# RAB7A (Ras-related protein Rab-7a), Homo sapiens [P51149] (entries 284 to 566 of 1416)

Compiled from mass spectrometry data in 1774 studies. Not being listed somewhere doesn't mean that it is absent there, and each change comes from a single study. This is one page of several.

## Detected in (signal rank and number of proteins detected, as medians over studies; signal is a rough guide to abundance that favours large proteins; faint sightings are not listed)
- 143B cells  #300 of 4500 (1 study)
- HFF-1 cells (Homo sapiens with Monkeypox virus)  #250 of 3000 (1 study)
- trophectoderm stem cells  #250 of 3000 (1 study)
- low-grade serous ovarian carcinoma cell lines  #340 of 5500 (1 study)
- 293T cells  #340 of 5400 (2 studies, 260 to 410)
- intestinal organoid monolayers (Homo sapiens with microbial community)  #360 of 6300 (1 study)
- IMR-32 cells  #260 of 3200 (1 study)
- oral squamous cell carcinoma  #310 of 4600 (1 study)
- high-grade glioma  #270 of 3500 (2 studies, 240 to 310)
- BT-474 cells  #360 of 5800 (4 studies, 160 to 950)
- iPSC-derived neuronal cells  #410 of 7600 (1 study)
- brain  #320 of 4700 (5 studies, 83 to 420)
- DU145 cells  #370 of 6200 (2 studies, 330 to 400)
- NCI-H838 cells  #260 of 3100 (1 study)
- HCC827 cells  #310 of 4500 (2 studies, 250 to 380)
- NCI-H1975 cells  #350 of 5500 (2 studies, 300 to 400)
- enteroids  #370 of 6300 (1 study)
- sonicate fluid  #200 of 1900 (2 studies, 47 to 360)
- MDA-MB-468 cells  #350 of 5600 (5 studies, 240 to 420)
- JSQ-3 cells  #270 of 3300 (1 study)
- HEL92.1.7 cells  #360 of 5800 (1 study)
- cancer-associated fibroblasts  #390 of 6700 (2 studies, 270 to 500)
- ARPE-19 cells  #380 of 6600 (2 studies, 320 to 450)
- ventricular zone  #240 of 2600 (1 study)
- AML cells  #360 of 5800 (4 studies, 200 to 770)
- lung tumor  #330 of 4700 (5 studies, 140 to 610)
- BJ-5ta cells  #380 of 6400 (1 study)
- pancreatic tumor  #340 of 5100 (4 studies, 300 to 680)
- olfactory bulb  #260 of 3000 (2 studies, 160 to 370)
- bronchial epithelial cells  #290 of 3700 (3 studies, 200 to 540)
- HepG2 cells  #370 of 5800 (21 studies, middle half 290 to 450)
- 3D bone model  #280 of 3300 (1 study)
- HBEC3-KT cells  #330 of 4600 (1 study)
- granulosa cells  #300 of 4000 (4 studies, 190 to 380)
- astrocytes  #300 of 4000 (3 studies, 160 to 330)
- LM3 cells  #350 of 5300 (1 study)
- SNU-C5 cells (Homo sapiens with Escherichia coli)  #460 of 9100 (1 study)
- MDA-MB-415 cells  #310 of 4000 (1 study)
- SNU-387 cells  #380 of 6300 (2 studies, 180 to 580)
- SNU-C5 cells  #430 of 8000 (1 study)
- astrocytes (Homo sapiens with Severe acute respiratory syndrome coronavirus 2)  #360 of 5600 (1 study)
- placenta  #190 of 1600 (3 studies, 140 to 280)
- ovarian tumor  #420 of 7300 (3 studies, 410 to 450)
- cerebral organoids  #360 of 5400 (9 studies, middle half 280 to 530)
- HMEC-1 cells  #280 of 3300 (1 study)
- SCaBER cells  #360 of 5400 (1 study)
- NB4 cells  #340 of 4900 (2 studies, 310 to 380)
- SIG-M5 cells  #380 of 5800 (1 study)
- LN-229 cells  #220 of 2000 (2 studies, 210 to 230)
- cerebellar cortex  #170 of 1100 (2 studies, 150 to 180)
- striatum  #140 of 840 (1 study)
- articular chondrocytes  #420 of 7200 (1 study)
- Mono-Mac-6 cells  #380 of 6000 (1 study)
- pluripotent stem cells  #380 of 5600 (1 study)
- peripheral blood AML blasts  #370 of 5500 (1 study)
- patient-derived glioblastoma cells  #320 of 4100 (1 study)
- thoracic aorta  #420 of 6800 (1 study)
- OCI-AML2 cells  #360 of 5200 (2 studies, 200 to 520)
- CD4+CCR6+ T cells  #360 of 5000 (1 study)
- Huh1 cells  #390 of 5900 (2 studies, 250 to 520)
- T-REx-293 cells  #420 of 7100 (2 studies, 410 to 430)
- iPSC-derived retinal pigment epithelium  #440 of 7600 (1 study)
- aortic valve  #310 of 3800 (1 study)
- teratoma  #300 of 3400 (1 study)
- HEK293 Flp-In cells  #470 of 8400 (1 study)
- SQ20B cells  #290 of 3200 (1 study)
- giant cell tumor of bone cells  #430 of 7000 (1 study)
- dermal lymphatic endothelial cells  #350 of 4600 (1 study)
- neural stem cells  #470 of 8400 (2 studies, 260 to 680)
- SK-OV-3 cells  #340 of 4400 (4 studies, 240 to 730)
- 293T cells (Homo sapiens with Severe acute respiratory syndrome coronavirus 2)  #450 of 7600 (1 study)
- PLB-985 cells  #400 of 5900 (1 study)
- occipital artery  #340 of 4200 (1 study)
- midbrain organoids  #340 of 4400 (2 studies, 300 to 380)
- T cells  #320 of 3700 (7 studies, 150 to 470)
- mitral valve  #280 of 3000 (1 study)
- PC-3 cells  #400 of 5800 (10 studies, middle half 300 to 450)
- colon goblet cells  #430 of 6800 (1 study)
- 92-1 cells  #280 of 2900 (1 study)
- U937 cells  #380 of 5400 (6 studies, 300 to 590)
- vertebra  #400 of 5700 (1 study)
- spinal cord  #150 of 820 (1 study)
- DKFZ-BT40 cells  #400 of 5600 (1 study)
- Flp-In 293 cells  #460 of 7700 (1 study)
- THP-1 cells (Homo sapiens with Mycobacterium marinum)  #290 of 3100 (1 study)
- Huh7 cells (Homo sapiens with Poliovirus)  #220 of 1800 (1 study)
- breast tumor  #300 of 3200 (9 studies, middle half 270 to 330)
- Expi293F cells  #310 of 3400 (1 study)
- SK-HEP-1 cells  #320 of 3600 (1 study)
- testicular peritubular cells  #270 of 2600 (2 studies, 260 to 290)
- SKM-1 cells  #420 of 6000 (1 study)
- colorectal tumor  #340 of 4000 (5 studies, 110 to 610)
- RMG-1 cells  #270 of 2500 (1 study)
- iPSC-derived podocytes  #320 of 3400 (1 study)
- lymphoma cell lines  #520 of 9100 (1 study)
- 2-cell embryo  #420 of 6100 (1 study)
- LNCaP cells  #380 of 5000 (8 studies, middle half 320 to 560)
- MOLM-13 cells  #380 of 4800 (4 studies, 190 to 660)
- gingival crevicular fluid  #160 of 880 (1 study)
- HFFF-TERT fibroblasts (Homo sapiens with Vaccinia virus)  #460 of 6900 (2 studies, 330 to 580)
- cerebellar white matter  #160 of 890 (1 study)
- bone marrow stromal cells  #290 of 2800 (2 studies, 240 to 340)
- UM-UC-3 cells  #350 of 4100 (2 studies, 320 to 380)
- pancreatic ductal adenocarcinoma cells  #210 of 1400 (1 study)
- CA1 region of hippocampus  #400 of 5300 (1 study)
- PC-3 and PC-3M cells  #290 of 2600 (1 study)
- PL45 cells  #280 of 2500 (1 study)
- cardiac fibroblasts  #320 of 3200 (2 studies, 280 to 360)
- cardiac microtissue  #320 of 3300 (1 study)
- HMy2.C1R cells  #490 of 7700 (1 study)
- Jurkat cells  #430 of 5900 (18 studies, middle half 330 to 660)
- iPSC-derived cardiomyocyte differentiation culture  #370 of 4400 (1 study)
- brown adipocytes  #310 of 3100 (1 study)
- synovial membrane  #470 of 7000 (1 study)
- retina  #360 of 4100 (2 studies, 340 to 380)
- temporal artery  #370 of 4200 (1 study)
- uterine fluid  #280 of 2400 (1 study)
- Kasumi-1 cells  #380 of 4500 (3 studies, 230 to 380)
- HK-2 cells (Homo sapiens with Severe acute respiratory syndrome coronavirus 2)  #370 of 4300 (1 study)
- perirhinal cortex  #400 of 4900 (1 study)
- stem cell-derived islets  #390 of 4700 (1 study)
- A2780 cells  #450 of 6100 (4 studies, 200 to 1100)
- HCT116 cells  #410 of 5100 (34 studies, middle half 290 to 470)
- VCaP cells  #460 of 6300 (2 studies, 370 to 540)
- bone marrow leukemic blasts  #270 of 2200 (1 study)
- DKFZ-BT66 cells  #440 of 5700 (1 study)
- ovarian carcinoma  #390 of 4400 (1 study)
- ECRF24 cells  #340 of 3300 (1 study)
- premotor cortex  #360 of 3700 (1 study)
- dermal microvascular endothelial cells  #480 of 6700 (2 studies, 270 to 680)
- acute myeloid leukemia cells  #380 of 4300 (1 study)
- KBM-7 cells  #510 of 7500 (1 study)
- A549 cells  #460 of 6200 (31 studies, middle half 360 to 660)
- pericytes (Homo sapiens with Human immunodeficiency virus 1 with Severe acute respiratory syndrome coronavirus 2)  #480 of 6500 (1 study)
- BJ fibroblasts  #300 of 2500 (1 study)
- anterior lens capsule  #440 of 5500 (1 study)
- HepAD38 cells  #390 of 4400 (1 study)
- tumor-associated macrophages  #400 of 4700 (2 studies, 120 to 680)
- BE(2)-C cells  #440 of 5400 (2 studies, 290 to 590)
- bone marrow mesenchymal stem cells  #380 of 4000 (3 studies, 150 to 460)
- imBMEP-A cells  #350 of 3500 (1 study)
- H1975 cells  #330 of 3000 (1 study)
- medulla oblongata  #320 of 2900 (1 study)
- HEK293T cells  #420 of 5100 (48 studies, middle half 350 to 570)
- pancreatic neuroendocrine neoplasm  #500 of 7000 (1 study)
- pancreatic cancer cell lines  #350 of 3500 (1 study)
- lentoid bodies  #560 of 8700 (1 study)
- epiretinal membrane  #200 of 1200 (1 study)
- foreskin fibroblasts  #330 of 3000 (3 studies, 160 to 410)
- exocrine pancreas  #460 of 5800 (2 studies, 330 to 590)
- HD-MB03 cells  #400 of 4300 (2 studies, 360 to 440)
- stem cell-derived cardiomyocyte aggregates  #380 of 4000 (1 study)
- 2102Ep cells  #340 of 3200 (1 study)
- SK-MEL-239 cells  #410 of 4700 (1 study)
- Huh7 cells (Homo sapiens with Zika virus)  #260 of 1800 (1 study)
- SUP-T1 cells  #310 of 2700 (2 studies, 240 to 390)
- naive pluripotent stem cells  #400 of 4300 (1 study)
- paraganglioma  #360 of 3500 (1 study)
- neural progenitor cells  #380 of 4000 (6 studies, 280 to 780)
- Caco-2 cells (Homo sapiens with Severe acute respiratory syndrome coronavirus 2)  #430 of 5100 (4 studies, 240 to 600)
- HUVEC-CS cells  #470 of 5900 (1 study)
- MCF7-TR cells  #220 of 1300 (1 study)
- ovary  #370 of 3600 (2 studies, 250 to 480)
- SET-2 cells  #470 of 5900 (1 study)
- glomeruli  #380 of 3800 (2 studies, 310 to 440)
- Huh-7 Lunet cells  #320 of 2700 (1 study)
- LOUCY cells  #370 of 3600 (1 study)
- brain organoids (Homo sapiens with Oropouche virus)  #440 of 5200 (1 study)
- HFFF-TERT fibroblasts  #510 of 6900 (2 studies, 370 to 650)
- C1R cells  #290 of 2200 (1 study)
- HEK293 cells  #450 of 5300 (54 studies, middle half 330 to 580)
- OKF6/TERT1 cells  #400 of 4100 (1 study)
- MKL-1 cells (Homo sapiens with Merkel cell polyomavirus)  #390 of 3900 (1 study)
- KG-1 cells  #480 of 6000 (1 study)
- pericytes (Homo sapiens with Severe acute respiratory syndrome coronavirus 2)  #500 of 6500 (1 study)
- cultured adipocytes  #480 of 6000 (1 study)
- head and neck squamous cell carcinoma tumor  #590 of 9200 (1 study)
- germinal vesicle oocytes  #480 of 6000 (1 study)
- thyroid gland  #390 of 4000 (3 studies, 360 to 420)
- skeletal muscle myotubes  #360 of 3400 (2 studies, 360 to 370)
- SiHa cells (Homo sapiens with Human papillomavirus type 16)  #390 of 3900 (1 study)
- BT-549 cells  #480 of 5900 (4 studies, 290 to 880)
- duodenum  #230 of 1300 (2 studies, 130 to 330)
- iPSC-derived midbrain progenitor cells  #510 of 6700 (1 study)
- kidney tubules  #440 of 5000 (1 study)
- AGS cells  #460 of 5300 (3 studies, 300 to 530)
- HCA2 fibroblasts  #280 of 2000 (1 study)
- semen  #270 of 1800 (1 study)
- placental villi (Homo sapiens with Zika virus)  #360 of 3200 (1 study)
- OCI-AML3 cells  #420 of 4300 (3 studies, 240 to 430)
- 22Rv1 cells  #450 of 5100 (9 studies, middle half 240 to 570)
- OCI-Ly1 cells  #570 of 7900 (1 study)
- transplanted colon organoids  #440 of 4700 (1 study)
- placental villi  #360 of 3200 (1 study)
- cerebral cortex  #430 of 4600 (6 studies, 140 to 850)
- neuroblastoma cells  #250 of 1600 (3 studies, 82 to 500)
- RKO cells  #460 of 5200 (9 studies, middle half 440 to 520)
- umbilical vein endothelial cells  #410 of 4100 (6 studies, 230 to 660)
- 1BR3-hTERT cells  #560 of 7400 (1 study)
- bone marrow mesenchymal stromal cells  #450 of 4800 (2 studies, 240 to 660)
- embryo  #220 of 1200 (1 study)
- spleen  #370 of 3200 (1 study)
- naive B cells  #370 of 3300 (2 studies, 370 to 380)
- RCC4 cells  #520 of 6300 (1 study)
- cerebellum  #400 of 3700 (5 studies, 210 to 610)
- lateral ganglionic eminence  #180 of 770 (1 study)
- medial ganglionic eminence  #180 of 760 (1 study)
- stem cell-derived cerebral organoids  #490 of 5600 (1 study)
- intracellular in epithelial cells (Pseudomonas aeruginosa with Homo sapiens)  #430 of 4200 (1 study)
- NCI-H1650 cells  #380 of 3300 (1 study)
- WPMY-1 cells  #370 of 3100 (1 study)
- leukocytes  #200 of 880 (1 study)
- intrahepatic cholangiocarcinoma cell lines  #340 of 2700 (1 study)
- circulating osteoprogenitor cells  #350 of 2900 (1 study)
- SW620 cells  #470 of 5000 (6 studies, 240 to 750)
- hippocampus  #430 of 4100 (4 studies, 390 to 500)
- Huh7 cells (Homo sapiens with MERS coronavirus)  #550 of 6900 (1 study)
- HBLAK cells  #330 of 2400 (1 study)
- kidney cortex  #370 of 3100 (3 studies, 310 to 620)
- Ramos cells  #450 of 4500 (5 studies, 300 to 670)
- dorsal subventricular zone  #190 of 770 (1 study)
- AC16 cells (Homo sapiens with Severe acute respiratory syndrome coronavirus 2)  #440 of 4400 (1 study)
- KM12 cells  #500 of 5500 (2 studies, 380 to 610)
- hTERT RPE-1 cells  #570 of 7100 (3 studies, 280 to 720)
- NBL-S cells  #420 of 3900 (1 study)
- BPH1 cells  #270 of 1600 (1 study)
- amnion  #310 of 2100 (1 study)
- SK-N-BE(2) cells (Homo sapiens with Human alphaherpesvirus 3)  #500 of 5600 (1 study)
- OE33 cells  #450 of 4600 (2 studies, 450 to 460)
- C-28/I2 cells  #420 of 3800 (1 study)
- RD cells (Homo sapiens with Enterovirus A71)  #340 of 2600 (1 study)
- fibroblasts (Homo sapiens with Murine respirovirus)  #580 of 7300 (1 study)
- carotid atherosclerotic plaque  #370 of 3000 (2 studies, 280 to 460)
- urothelial tumor cells  #410 of 3700 (1 study)
- olfactory mucosa  #390 of 3300 (1 study)
- N/TERT keratinocytes  #460 of 4700 (1 study)
- bile duct  #360 of 2800 (2 studies, 110 to 600)
- prefrontal cortex  #280 of 1600 (3 studies, 270 to 510)
- kidney tubulointerstitium  #560 of 6800 (1 study)
- tumor interstitial fluid  #320 of 2200 (1 study)
- IGROV1 cells  #490 of 5200 (1 study)
- HLE-B3 cells  #470 of 4600 (1 study)
- LS174T cells  #470 of 4700 (2 studies, 180 to 760)
- kidney organoids  #430 of 3800 (2 studies, 390 to 460)
- CD34+ hematopoietic stem/progenitor cells  #580 of 7000 (1 study)
- ACHN cells  #400 of 3400 (1 study)
- H460 cells  #480 of 4800 (2 studies, 370 to 590)
- meibomian gland carcinoma cells  #420 of 3800 (1 study)
- SCC61 cells  #400 of 3300 (1 study)
- OV81.2 cells  #590 of 7200 (1 study)
- U2OS cells  #470 of 4700 (19 studies, middle half 380 to 590)
- A549 cells (Homo sapiens with Influenza A virus)  #580 of 7100 (4 studies, 320 to 900)
- SKOV3-IP1 cells  #550 of 6300 (1 study)
- epithelium overlying fibroblastic foci  #350 of 2500 (1 study)
- middle temporal gyrus  #400 of 3200 (1 study)
- ALL-SIL cells  #400 of 3300 (1 study)
- iPSC-derived cardiac cells  #580 of 6800 (1 study)
- OCI-AML5 cells  #530 of 5900 (1 study)
- prostate cancer organoids  #590 of 7100 (1 study)
- PEER cells  #410 of 3400 (1 study)
- HaCaT cells (Homo sapiens with Human alphaherpesvirus 1)  #530 of 5800 (1 study)
- MCF7 and T47D cells  #600 of 7400 (1 study)
- DAOY cells  #540 of 5900 (2 studies, 300 to 780)
- CCRF-CEM cells  #420 of 3600 (1 study)
- occipital cortex  #430 of 3800 (1 study)
- parietal cortex  #430 of 3700 (1 study)
- MOLT-4 cells  #530 of 5600 (2 studies, 310 to 740)
- H4 neuroglioma cells  #410 of 3500 (1 study)
- HPB-ALL cells  #400 of 3200 (1 study)
- podocytes  #360 of 2700 (2 studies, 290 to 440)
- blastocyst  #540 of 5800 (1 study)
- OSU-CLL cells  #200 of 840 (1 study)
- H292 cells  #290 of 1700 (1 study)
- MCF10A cells  #410 of 3400 (11 studies, middle half 320 to 500)
- air-liquid interface bronchial epithelial cultures (Homo sapiens with Rhinovirus C)  #310 of 1900 (1 study)
- frontal lobe  #390 of 3000 (1 study)
- THP-1 cells (Homo sapiens with Semliki Forest virus)  #500 of 4900 (1 study)
- cervical squamous cell carcinoma cells  #570 of 6300 (1 study)
- T-ALL cells  #500 of 4800 (2 studies, 380 to 610)
- WM989-A6-G3 cells  #120 of 280 (1 study)
- SK-BR-3 cells  #540 of 5600 (3 studies, 320 to 1300)
- K562 cells  #550 of 5900 (24 studies, middle half 400 to 770)
- honeycomb cyst airway  #430 of 3500 (1 study)